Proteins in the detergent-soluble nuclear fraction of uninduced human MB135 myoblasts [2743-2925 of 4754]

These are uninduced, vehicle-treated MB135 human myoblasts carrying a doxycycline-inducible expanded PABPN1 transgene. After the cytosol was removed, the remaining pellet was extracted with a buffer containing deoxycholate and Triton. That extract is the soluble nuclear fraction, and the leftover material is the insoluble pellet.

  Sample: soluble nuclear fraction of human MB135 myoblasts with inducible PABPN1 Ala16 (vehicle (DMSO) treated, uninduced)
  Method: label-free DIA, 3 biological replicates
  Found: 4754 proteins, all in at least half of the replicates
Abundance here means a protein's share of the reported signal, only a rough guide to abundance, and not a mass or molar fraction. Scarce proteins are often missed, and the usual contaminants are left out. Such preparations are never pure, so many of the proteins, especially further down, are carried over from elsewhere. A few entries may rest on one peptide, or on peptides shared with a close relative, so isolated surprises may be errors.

rank	gene	abundance (ppm)	found in	annotated in
2743	ALCAM	18	3/3	cell membrane and cell projection
2744	MBD1	18	3/3	nucleus and chromosome
2745	PNPO	18	3/3	
2746	ATP6V1D	18	3/3	membrane and cytoplasmic vesicle
2747	SGSH	18	3/3	lysosome
2748	PPP2R2A	18	3/3	
2749	CHLSN	17	3/3	secreted
2750	RASA1	17	3/3	cytoplasm
2751	SCAF8	17	3/3	nucleus
2752	WDR76	17	3/3	
2753	GPX1	17	3/3	cytoplasm and mitochondrion
2754	HSPA12A	17	3/3	cytoplasm and nucleus
2755	PAXIP1	17	3/3	nucleus and chromosome
2756	PPP2R5D	17	3/3	cytoplasm and nucleus
2757	STIM1	17	3/3	cell membrane and endoplasmic reticulum
2758	TMX4	17	3/3	nucleus and endoplasmic reticulum
2759	REM2	17	2/3	cell membrane
2760	CCDC71L	17	3/3	
2761	MOB4	17	3/3	cytoplasm and perinuclear region
2762	SRPRA	17	3/3	endoplasmic reticulum
2763	PSMB9	17	3/3	cytoplasm and nucleus
2764	LRWD1	17	3/3	nucleus and chromosome
2765	PIEZO1	17	3/3	endoplasmic reticulum and cell membrane
2766	RAB12	17	3/3	recycling endosome membrane and lysosome
2767	MED8	17	3/3	nucleus
2768	CUX1	17	3/3	nucleus
2769	UBQLN2/UBQLN1	17	3/3	cytoplasm and nucleus
2770	CIT	17	3/3	cytoplasm
2771	TGOLN2	17	3/3	cell membrane and Golgi
2772	PEPD	17	3/3	
2773	PYCR2	17	3/3	cytoplasm and mitochondrion
2774	NUDT3	17	3/3	cytoplasm and nucleus
2775	CTDP1	17	3/3	nucleus and cytoplasm
2776	ZBTB43	17	3/3	nucleus
2777	APOO	17	3/3	mitochondrion and secreted
2778	CNP	17	3/3	membrane and melanosome
2779	DAP3	17	3/3	mitochondrion
2780	ADA	17	3/3	cell membrane and cell junction
2781	TMEM263	17	3/3	membrane
2782	H6PD	17	3/3	endoplasmic reticulum
2783	PEF1	17	3/3	cytoplasm and endoplasmic reticulum
2784	TSN	17	3/3	cytoplasm and nucleus
2785	AP2S1	17	3/3	cell membrane and membrane
2786	NEMP1	17	3/3	nucleus
2787	SRPK2	17	3/3	cytoplasm and nucleus
2788	ATP4A	17	3/3	apical cell membrane
2789	NAA50	17	3/3	cytoplasm and nucleus
2790	PFKM	17	3/3	cytoplasm
2791	SWAP70	17	3/3	cytoplasm and cell membrane
2792	CTDNEP1	17	3/3	endoplasmic reticulum and nucleus
2793	SGCB	17	3/3	cell membrane and sarcolemma
2794	HDAC3	17	3/3	nucleus and chromosome
2795	ROCK2	17	3/3	cytoplasm and cell membrane
2796	SEC62	17	3/3	endoplasmic reticulum
2797	PUM2	17	3/3	cytoplasm and cytoplasmic granule
2798	TMX2	17	3/3	endoplasmic reticulum and mitochondrion
2799	CCDC127	17	3/3	
2800	TMA7	17	3/3	
2801	JCAD	17	3/3	cell junction and adherens junction
2802	TMCO1	17	3/3	endoplasmic reticulum and Golgi
2803	SNX5	17	3/3	endosome and early endosome
2804	MED30	17	3/3	nucleus
2805	SMC5	17	3/3	nucleus and chromosome
2806	ATXN10	17	3/3	cytoplasm and perinuclear region
2807	FOSL2	17	3/3	nucleus
2808	SDE2	17	3/3	nucleus and cytoplasm
2809	OTUD6B	17	3/3	
2810	ZBTB4	17	3/3	nucleus and chromosome
2811	ACTR1A	17	3/3	cytoplasm and cytoskeleton
2812	XPOT	17	3/3	nucleus and cytoplasm
2813	TPCN1	17	3/3	lysosome and endosome membrane
2814	P3H3	17	3/3	endoplasmic reticulum
2815	GTF2H2/GTF2H2C	17	3/3	nucleus
2816	MESD	17	3/3	endoplasmic reticulum
2817	OAT	17	3/3	mitochondrion
2818	LEMD3	17	3/3	nucleus
2819	MAD2L2	17	3/3	nucleus and cytoplasm
2820	VWA1	17	3/3	secreted and extracellular space
2821	PRRC2B	17	3/3	
2822	PROCR	16	3/3	membrane
2823	GPALPP1	16	3/3	
2824	BRD1	16	3/3	nucleus and chromosome
2825	TBC1D15	16	2/3	cytoplasm
2826	SLC44A2	16	3/3	cell membrane and mitochondrion
2827	GNPDA1/GNPDA2	16	3/3	cytoplasm
2828	RASA3	16	3/3	cell membrane
2829	ZC3H7A	16	3/3	nucleus
2830	DPP3	16	3/3	cytoplasm and cytosol
2831	IDE	16	3/3	cytoplasm and cytosol
2832	CCNH	16	3/3	nucleus
2833	PFDN4	16	3/3	nucleus and cytoplasm
2834	WDR70	16	3/3	
2835	UBA3	16	3/3	
2836	SCRN1	16	3/3	cytoplasm
2837	CEP55	16	3/3	cytoplasm and cytoskeleton
2838	MYG1	16	2/3	nucleus and nucleoplasm
2839	C1GALT1	16	3/3	membrane
2840	GADD45GIP1	16	3/3	mitochondrion and nucleus
2841	NSMCE3	16	3/3	cytoplasm and nucleus
2842	RAB8A	16	3/3	cell membrane and Golgi
2843	SPIN2A/SPIN2B	16	2/3	nucleus
2844	CCDC9	16	3/3	
2845	MAFG	16	2/3	nucleus
2846	XPR1	16	3/3	cell membrane
2847	TADA2B	16	3/3	nucleus
2848	SMTN	16	3/3	cytoplasm and cytoskeleton
2849	NUF2	16	3/3	nucleus and chromosome
2850	VPS28	16	3/3	cell membrane and late endosome membrane
2851	GOLGA3	16	3/3	cytoplasm and Golgi
2852	ITGB3	16	3/3	cell membrane and cell projection
2853	IPO4	16	3/3	cytoplasm and nucleus
2854	MAP1A	16	3/3	cytoplasm and cytoskeleton
2855	DHRS7	16	3/3	endoplasmic reticulum
2856	ZMPSTE24	16	3/3	endoplasmic reticulum and nucleus
2857	CROCC	16	3/3	cytoplasm and cytoskeleton
2858	PTMA	16	3/3	nucleus
2859	PACSIN2	16	3/3	cytoplasm and cytoskeleton
2860	ABCC4	16	3/3	basolateral cell membrane and apical cell membrane
2861	TRIO	16	3/3	cytoplasm and cell projection
2862	NTPCR	16	3/3	
2863	REXO4	16	3/3	nucleus and nucleolus
2864	MRPL37	16	3/3	mitochondrion
2865	JPT1	16	3/3	nucleus and cytoplasm
2866	BZW2	16	3/3	cytoplasm
2867	PPIF/PPIE	16	3/3	mitochondrion
2868	CCDC22	16	3/3	endosome and cytoplasm
2869	ENSA/ARPP19	16	3/3	cytoplasm
2870	NSMCE4A	16	3/3	nucleus and chromosome
2871	RNF40/RNF20	16	3/3	nucleus
2872	KIAA2013	16	3/3	membrane
2873	KDM6A	16	3/3	nucleus
2874	DNAJA2	16	3/3	membrane
2875	FTO	16	3/3	nucleus and cytoplasm
2876	PIP4K2A/PIP4K2B	16	3/3	cell membrane and nucleus
2877	PHF6	16	3/3	nucleus and nucleolus
2878	PDCD4	16	3/3	nucleus and cytoplasm
2879	PTK7	16	3/3	membrane and cell junction
2880	MED27	15	3/3	nucleus
2881	PLCG1	15	3/3	cell projection and lamellipodium
2882	RAMAC	15	3/3	nucleus
2883	PPM1G	15	3/3	cytoplasm and membrane
2884	PRR14	15	3/3	chromosome and nucleus
2885	NPEPL1	15	2/3	
2886	MARCKSL1	15	2/3	cytoplasm and cytoskeleton
2887	CCR9	15	2/3	cell membrane
2888	TGFB1I1	15	3/3	cell junction and focal adhesion
2889	IFITM3	15	3/3	cell membrane and late endosome membrane
2890	RMDN1	15	3/3	cytoplasm and cytoskeleton
2891	KIFC1	15	3/3	nucleus and cytoplasm
2892	ABCF3	15	3/3	
2893	TTC7B	15	3/3	cytoplasm and cytosol
2894	NVL	15	3/3	nucleus and nucleoplasm
2895	FAHD2A	15	3/3	mitochondrion
2896	NRP1	15	3/3	secreted and mitochondrion
2897	DGAT1	15	3/3	endoplasmic reticulum
2898	JUP/CTNNB1	15	3/3	cell junction and adherens junction
2899	SGPL1	15	3/3	endoplasmic reticulum
2900	TFG	15	3/3	endoplasmic reticulum
2901	MXRA7	15	3/3	membrane
2902	ACAA1	15	3/3	peroxisome
2903	SEC23IP	15	3/3	cytoplasmic vesicle and copii-coated vesicle membrane
2904	CNOT10	15	3/3	cytoplasm and nucleus
2905	SPCS1	15	3/3	endoplasmic reticulum
2906	COL6A2	15	3/3	secreted and extracellular space
2907	POLR3F	15	3/3	nucleus
2908	PHF1	15	3/3	nucleus and cytoplasm
2909	DAXX	15	3/3	cytoplasm and nucleus
2910	MRRF	15	3/3	mitochondrion
2911	CCDC86	15	3/3	nucleus and chromosome
2912	THOP1	15	3/3	cytoplasm
2913	PRCC	15	3/3	nucleus
2914	MAP7D1	15	3/3	cytoplasm and cytoskeleton
2915	PFDN5	15	3/3	nucleus and cytoplasm
2916	COX7A2L	15	3/3	mitochondrion
2917	CDH4	15	3/3	cell membrane
2918	NTMT1	15	3/3	nucleus
2919	MT-ATP6	15	3/3	mitochondrion
2920	SEC24D	15	3/3	cytoplasmic vesicle and copii-coated vesicle membrane
2921	GLOD4	15	3/3	mitochondrion
2922	CHMP6	15	3/3	endomembrane system and endosome membrane
2923	FHL1	15	3/3	cytoplasm and nucleus
2924	MYH13	15	2/3	cytoplasm and myofibril
2925	GTF2H3	15	2/3	nucleus